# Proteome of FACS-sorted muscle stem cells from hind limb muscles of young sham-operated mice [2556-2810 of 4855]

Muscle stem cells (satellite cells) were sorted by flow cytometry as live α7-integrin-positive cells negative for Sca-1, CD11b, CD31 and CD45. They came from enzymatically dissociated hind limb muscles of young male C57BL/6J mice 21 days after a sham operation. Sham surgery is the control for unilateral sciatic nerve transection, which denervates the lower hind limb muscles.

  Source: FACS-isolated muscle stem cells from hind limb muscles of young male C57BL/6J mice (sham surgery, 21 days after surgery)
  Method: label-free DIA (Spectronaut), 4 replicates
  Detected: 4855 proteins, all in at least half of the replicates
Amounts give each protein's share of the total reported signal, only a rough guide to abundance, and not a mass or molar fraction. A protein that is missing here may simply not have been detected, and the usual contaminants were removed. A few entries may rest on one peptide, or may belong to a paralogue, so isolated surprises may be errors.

symbol	protein	abundance (ppm)	seen_in
Polr2d	DNA-directed RNA polymerase II subunit RPB4	40	4/4
Nelfa	Negative elongation factor A	40	4/4
Nfs1	Cysteine desulfurase	40	4/4
Pgghg	Protein-glucosylgalactosylhydroxylysine glucosidase	40	4/4
Snx27	Sorting nexin-27	40	4/4
Slk	STE20-like serine/threonine-protein kinase	39	4/4
Scn4b	Sodium channel regulatory subunit beta-4	39	4/4
Strn4	Striatin-4	39	4/4
Sypl1	Synaptophysin-like protein 1	39	4/4
Drap1	Dr1-associated corepressor	39	4/4
Suox	Sulfite oxidase, mitochondrial	39	4/4
Itgav	Integrin alpha-V	39	4/4
Lemd3	Inner nuclear membrane protein Man1	39	4/4
Gnpda1	Glucosamine-6-phosphate deaminase 1	39	4/4
Slc27a1	Long-chain fatty acid transport protein 1	39	4/4
Hpcal1	Hippocalcin-like protein 1	39	4/4
Ubxn1	UBX domain-containing protein 1	39	4/4
Dbr1	Lariat debranching enzyme	39	4/4
Nipsnap1	Protein NipSnap homolog 1	39	4/4
Lage3	EKC/KEOPS complex subunit Lage3	39	4/4
Morf4l2	Mortality factor 4-like protein 2	39	4/4
Raf1	RAF proto-oncogene serine/threonine-protein kinase	39	4/4
Rfx1	MHC class II regulatory factor RFX1	39	4/4
Nfyc	Nuclear transcription factor Y subunit gamma	39	4/4
Ppih	Peptidyl-prolyl cis-trans isomerase H	39	4/4
Ptpn12	Tyrosine-protein phosphatase non-receptor type 12	39	4/4
Pgam5	Serine/threonine-protein phosphatase PGAM5, mitochondrial	39	4/4
Ube2j1	Ubiquitin-conjugating enzyme E2 J1	39	4/4
Rhbdd1	Rhomboid-related protein 4	39	4/4
Alg14	UDP-N-acetylglucosamine transferase subunit ALG14	39	4/4
Cpsf1	Cleavage and polyadenylation specificity factor subunit 1	39	4/4
Fam107b	Protein FAM107B	39	4/4
Nadk2	NAD kinase 2, mitochondrial	39	4/4
Smad4	Mothers against decapentaplegic homolog 4	39	4/4
Pgap1	GPI inositol-deacylase	39	4/4
Cdh2	Cadherin-2	39	4/4
Tusc3	Dolichyl-diphosphooligosaccharide--protein glycosyltransferase subunit TUSC3	39	4/4
Chmp1a	Charged multivesicular body protein 1a	39	4/4
Chmp7	Charged multivesicular body protein 7	38	3/4
Soat1	Sterol O-acyltransferase 1	38	4/4
Nme3	Nucleoside diphosphate kinase 3	38	4/4
Pdcd4	Programmed cell death protein 4	38	4/4
Dnajc25	DnaJ homolog subfamily C member 25	38	4/4
Exoc8	Exocyst complex component 8	38	4/4
Phc3	Polyhomeotic-like protein 3	38	4/4
Idi1	Isopentenyl-diphosphate Delta-isomerase 1	38	4/4
Wdr43	WD repeat-containing protein 43	38	4/4
Bin1	Myc box-dependent-interacting protein 1	38	4/4
Grcc10	Protein C10	38	4/4
Ndufa3	NADH dehydrogenase [ubiquinone] 1 alpha subcomplex subunit 3	38	4/4
Rrp15	RRP15-like protein	38	4/4
Hagh	Hydroxyacylglutathione hydrolase, mitochondrial	38	4/4
Hykk	Hydroxylysine kinase	38	4/4
Ngly1	Peptide-N(4)-(N-acetyl-beta-glucosaminyl)asparagine amidase	38	4/4
Cdc26	Anaphase-promoting complex subunit CDC26	38	4/4
Hsdl2	Hydroxysteroid dehydrogenase-like protein 2	38	4/4
Mpp2	MAGUK p55 subfamily member 2	38	4/4
Jak1	Tyrosine-protein kinase JAK1	38	4/4
Pym1	Partner of Y14 and mago	38	4/4
Dpt	Dermatopontin	38	4/4
Chchd6	MICOS complex subunit Mic25	38	4/4
Rbm10	RNA-binding protein 10	38	4/4
Rragc	Ras-related GTP-binding protein C	38	4/4
Dda1	DET1- and DDB1-associated protein 1	38	4/4
Arhgef10	Rho guanine nucleotide exchange factor 10	38	4/4
Tceal5	Transcription elongation factor A protein-like 5	38	4/4
Mrps21	Small ribosomal subunit protein bS21m	38	4/4
Daam2	Disheveled-associated activator of morphogenesis 2	38	4/4
Acsl1	Long-chain-fatty-acid--CoA ligase 1	38	4/4
Ppp5c	Serine/threonine-protein phosphatase 5	37	4/4
Ldb3	LIM domain-binding protein 3	37	4/4
Fam120c	Constitutive coactivator of PPAR-gamma-like protein 2	37	4/4
Cnot9	CCR4-NOT transcription complex subunit 9	37	4/4
Ppme1	Protein phosphatase methylesterase 1	37	4/4
Camk2g	Calcium/calmodulin-dependent protein kinase type II subunit gamma	37	4/4
Ergic3	Endoplasmic reticulum-Golgi intermediate compartment protein 3	37	4/4
Pgp	Glycerol-3-phosphate phosphatase	37	4/4
Exosc8	Exosome complex component RRP43	37	4/4
Nudt16	U8 snoRNA-decapping enzyme	37	4/4
Prkag1	5'-AMP-activated protein kinase subunit gamma-1	37	4/4
Rsl24d1	Probable ribosome biogenesis protein RLP24	37	4/4
Pip4k2b	Phosphatidylinositol 5-phosphate 4-kinase type-2 beta	37	4/4
Tp53bp2	Apoptosis-stimulating of p53 protein 2	37	4/4
Acss2	Acetyl-coenzyme A synthetase, cytoplasmic	37	4/4
Nr2c2	Nuclear receptor subfamily 2 group C member 2	37	4/4
Gpx4	Phospholipid hydroperoxide glutathione peroxidase GPX4	37	4/4
Gnpda2	Glucosamine-6-phosphate deaminase 2	37	4/4
Wrnip1	ATPase WRNIP1	37	4/4
Nucb2	Nucleobindin-2	37	4/4
Cul4b	Cullin-4B	37	4/4
Map7d1	MAP7 domain-containing protein 1	37	4/4
Sts	Steryl-sulfatase	37	4/4
Sec11a	Signal peptidase complex catalytic subunit SEC11A	37	4/4
Tprkb	EKC/KEOPS complex subunit Tprkb	37	4/4
Dimt1	Dimethyladenosine transferase	37	4/4
Ocrl	Inositol polyphosphate 5-phosphatase OCRL	37	4/4
Scrn1	Secernin-1	37	4/4
Spp2	Secreted phosphoprotein 24	37	4/4
Pofut2	GDP-fucose protein O-fucosyltransferase 2	37	4/4
Spag7	Sperm-associated antigen 7	37	4/4
Gtf2f2	General transcription factor IIF subunit 2	37	4/4
Abcb1b	ATP-dependent translocase ABCB1	37	4/4
Abca6	ATP-binding cassette sub-family A member 6	37	4/4
Tmem209	Transmembrane protein 209	37	4/4
Chmp2a	Charged multivesicular body protein 2a	37	4/4
Smad2	Mothers against decapentaplegic homolog 2	37	4/4
Cacna1s	Voltage-dependent L-type calcium channel subunit alpha-1S	37	4/4
Synpo2	Synaptopodin-2	37	4/4
Rp2	Protein XRP2	37	4/4
Smpd4	Sphingomyelin phosphodiesterase 4	37	4/4
Commd1	COMM domain-containing protein 1	37	4/4
Odf2	Outer dense fiber protein 2	37	4/4
Adissp	Adipose-secreted signaling protein	37	4/4
Rfc2	Replication factor C subunit 2	37	4/4
Polb	DNA polymerase beta	37	4/4
Pum1	Pumilio homolog 1	37	4/4
Ap3s1	AP-3 complex subunit sigma-1	37	4/4
Ifitm3	Interferon-induced transmembrane protein 3	37	4/4
Scarf2	Scavenger receptor class F member 2	37	4/4
Gm2a	Ganglioside GM2 activator	37	4/4
Raver1	Ribonucleoprotein PTB-binding 1	36	4/4
Shfl	Shiftless antiviral inhibitor of ribosomal frameshifting protein homolog	36	4/4
Slc25a20	Mitochondrial carnitine/acylcarnitine carrier protein	36	4/4
Ccdc12	Coiled-coil domain-containing protein 12	36	4/4
Hgs	Hepatocyte growth factor-regulated tyrosine kinase substrate	36	4/4
Ddx50	ATP-dependent RNA helicase DDX50	36	4/4
B3glct	Beta-1,3-glucosyltransferase	36	4/4
Pawr	PRKC apoptosis WT1 regulator protein	36	4/4
Ada	Adenosine deaminase	36	4/4
Cetn2	Centrin-2	36	4/4
Q6PIU9	Uncharacterized protein FLJ45252 homolog	36	4/4
Farp1	FERM, ARHGEF and pleckstrin domain-containing protein 1	36	4/4
Mettl3	N(6)-adenosine-methyltransferase catalytic subunit METTL3	36	4/4
Ikbkb	Inhibitor of nuclear factor kappa-B kinase subunit beta	36	4/4
Dpm3	Dolichol-phosphate mannosyltransferase subunit 3	36	4/4
Mrpl24	Large ribosomal subunit protein uL24m	36	4/4
Slc43a1	Large neutral amino acids transporter small subunit 3	36	4/4
Nol7	U3 small nucleolar RNA-associated protein NOL7	36	4/4
Ppig	Peptidyl-prolyl cis-trans isomerase G	36	4/4
Gsdma	Gasdermin-A	36	4/4
Nelfcd	Negative elongation factor D	36	4/4
Camk2a	Calcium/calmodulin-dependent protein kinase type II subunit alpha	36	4/4
Rnf2	E3 ubiquitin-protein ligase RING2	36	4/4
Rragb/Rraga	Ras-related GTP-binding protein B	36	4/4
Atl2	Atlastin-2	36	4/4
Ctsa	Lysosomal protective protein	36	4/4
Twsg1	Twisted gastrulation protein homolog 1	36	4/4
Cyp39a1	24-hydroxycholesterol 7-alpha-hydroxylase	36	4/4
Gapvd1	GTPase-activating protein and VPS9 domain-containing protein 1	36	4/4
Dip2a	Disco-interacting protein 2 homolog A	36	4/4
Slc2a1	Solute carrier family 2, facilitated glucose transporter member 1	36	4/4
Strn	Striatin	35	4/4
Itsn1	Intersectin-1	35	4/4
Smad3	Mothers against decapentaplegic homolog 3	35	4/4
Cwc15	Spliceosome-associated protein CWC15 homolog	35	4/4
Fads3	Fatty acid desaturase 3	35	4/4
Erc1	ELKS/Rab6-interacting/CAST family member 1	35	4/4
Ggt7	Glutathione hydrolase 7	35	2/4
Tut1	Speckle targeted PIP5K1A-regulated poly(A) polymerase	35	4/4
Dhx36	ATP-dependent DNA/RNA helicase DHX36	35	4/4
Uba5	Ubiquitin-like modifier-activating enzyme 5	35	4/4
Zc3hav1	Zinc finger CCCH-type antiviral protein 1	35	4/4
Hmox2	Heme oxygenase 2	35	4/4
Lars1	Leucine--tRNA ligase, cytoplasmic	35	4/4
Bgn	Biglycan	35	4/4
Abraxas1	BRCA1-A complex subunit Abraxas 1	35	4/4
Fam76b	Protein FAM76B	35	4/4
Ggps1	Geranylgeranyl pyrophosphate synthase	35	4/4
Dtymk	Thymidylate kinase	35	4/4
Gcdh	Glutaryl-CoA dehydrogenase, mitochondrial	35	4/4
Rnaseh1	Ribonuclease H1	35	3/4
Babam2	BRISC and BRCA1-A complex member 2	35	4/4
Nexn	Nexilin	35	4/4
Aamdc	Mth938 domain-containing protein	35	4/4
Pdlim3	PDZ and LIM domain protein 3	35	4/4
Cacybp	Calcyclin-binding protein	35	4/4
Rrp1b	Ribosomal RNA processing protein 1 homolog B	35	4/4
Sdhc	Succinate dehydrogenase cytochrome b560 subunit, mitochondrial	35	4/4
Tmed1	Transmembrane emp24 domain-containing protein 1	35	4/4
Golga3	Golgin subfamily A member 3	35	4/4
Med20	Mediator of RNA polymerase II transcription subunit 20	35	4/4
Actr10	Actin-related protein 10	35	4/4
Fam50a	Protein FAM50A	35	4/4
Terf2ip	Telomeric repeat-binding factor 2-interacting protein 1	35	4/4
Mrps30	Large ribosomal subunit protein mL65	35	4/4
Rbm7	RNA-binding protein 7	35	4/4
Tbcel	Tubulin-specific chaperone cofactor E-like protein	35	3/4
Cyp2d26	Cytochrome P450 2D26	35	4/4
Eefsec	Selenocysteine-specific elongation factor	34	4/4
Supt6h	Transcription elongation factor SPT6	34	4/4
Rasa3	Ras GTPase-activating protein 3	34	4/4
Gmppa	Mannose-1-phosphate guanylyltransferase regulatory subunit alpha	34	4/4
Bet1l	BET1-like protein	34	3/4
Kdm3b	Lysine-specific demethylase 3B	34	4/4
Sqstm1	Sequestosome-1	34	4/4
Retreg3	Reticulophagy regulator 3	34	4/4
Cdc42ep1	Cdc42 effector protein 1	34	4/4
Cdkn2c	Cyclin-dependent kinase 4 inhibitor C	34	4/4
Ccny	Cyclin-Y	34	4/4
Emc7	Endoplasmic reticulum membrane protein complex subunit 7	34	4/4
Glul	Glutamine synthetase	34	4/4
Clptm1	Putative lipid scramblase CLPTM1	34	4/4
Pdxdc1	Pyridoxal-dependent decarboxylase domain-containing protein 1	34	4/4
Gab1	GRB2-associated-binding protein 1	34	4/4
Spryd4	SPRY domain-containing protein 4	34	4/4
Lxn	Latexin	34	4/4
Adi1	Acireductone dioxygenase	34	4/4
Pygl	Glycogen phosphorylase, liver form	34	4/4
Peak1	Inactive tyrosine-protein kinase PEAK1	34	4/4
Gna13	Guanine nucleotide-binding protein subunit alpha-13	34	4/4
Tmem214	Transmembrane protein 214	34	4/4
Dcaf1	DDB1- and CUL4-associated factor 1	34	4/4
Ccdc127	Coiled-coil domain-containing protein 127	34	4/4
Map4k4	Mitogen-activated protein kinase kinase kinase kinase 4	34	4/4
Dido1	Death-inducer obliterator 1	34	4/4
Lrrc57	Leucine-rich repeat-containing protein 57	34	4/4
H2-K1	H-2 class I histocompatibility antigen, K-B alpha chain	34	4/4
Tuba4a	Tubulin alpha-4A chain	34	4/4
Rnpep	Aminopeptidase B	34	4/4
Med1	Mediator of RNA polymerase II transcription subunit 1	34	4/4
Hdac1	Histone deacetylase 1	34	4/4
Chmp6	Charged multivesicular body protein 6	34	4/4
Clpx	ATP-dependent clpX-like chaperone, mitochondrial	34	4/4
Map2k6	Dual specificity mitogen-activated protein kinase kinase 6	34	4/4
Rmnd1	Required for meiotic nuclear division protein 1 homolog	34	3/4
Ndrg3	Protein NDRG3	34	4/4
Thoc6	THO complex subunit 6 homolog	34	4/4
Irag1	Inositol 1,4,5-triphosphate receptor associated 1	34	4/4
Ube2r2	Ubiquitin-conjugating enzyme E2 R2	34	3/4
Kat8	Histone acetyltransferase KAT8	34	4/4
Ppt1	Palmitoyl-protein thioesterase 1	34	4/4
Ncstn	Nicastrin	33	4/4
Zc3h4	Zinc finger CCCH domain-containing protein 4	33	4/4
Zcchc24	Zinc finger CCHC domain-containing protein 24	33	4/4
Carm1	Histone-arginine methyltransferase CARM1	33	4/4
Drg1	Developmentally-regulated GTP-binding protein 1	33	4/4
Enpp1	Ectonucleotide pyrophosphatase/phosphodiesterase family member 1	33	4/4
Rab9a	Ras-related protein Rab-9A	33	4/4
Acy3	N-acyl-aromatic-L-amino acid amidohydrolase (carboxylate-forming)	33	4/4
Ube2z	Ubiquitin-conjugating enzyme E2 Z	33	4/4
Snrnp27	U4/U6.U5 small nuclear ribonucleoprotein 27 kDa protein	33	4/4
Meaf6	Chromatin modification-related protein MEAF6	33	4/4
Eif4g3	Eukaryotic translation initiation factor 4 gamma 3	33	4/4
Tpk1	Thiamine pyrophosphokinase 1	33	4/4
Nop16	Nucleolar protein 16	33	4/4
Necap2	Adaptin ear-binding coat-associated protein 2	33	4/4
Aldh1b1	Aldehyde dehydrogenase X, mitochondrial	33	4/4
Iws1	Protein IWS1 homolog	33	4/4
Bop1	Ribosome biogenesis protein BOP1	33	4/4
Git1	ARF GTPase-activating protein GIT1	33	4/4
Selenof	Selenoprotein F	33	4/4
Spart	Spartin	33	4/4
Rab33b	Ras-related protein Rab-33B	33	4/4
Nek7	Serine/threonine-protein kinase Nek7	33	4/4
Ankfy1	Rabankyrin-5	33	4/4